**PALM, Paralemmin in Canis lupus**

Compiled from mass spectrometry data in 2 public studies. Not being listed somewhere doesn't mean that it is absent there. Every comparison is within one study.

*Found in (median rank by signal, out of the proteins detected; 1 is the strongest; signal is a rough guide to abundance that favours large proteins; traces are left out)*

mammary tumor | #800 of 2000 (1 study)

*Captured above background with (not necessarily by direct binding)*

Pals1-APEX2-EGFP with H2O2 (0 min) vs no-peroxide control [streptavidin pull-downs of APEX2 proximity-labelled proteins from MDCK-II cells]: quantified only in Pals1 0 min (n=3)
Pals1-APEX2-EGFP (0 min) vs NES-APEX2 control [streptavidin pull-downs of APEX2 proximity-labelled proteins from MDCK-II cells]: 7.3x (n=4)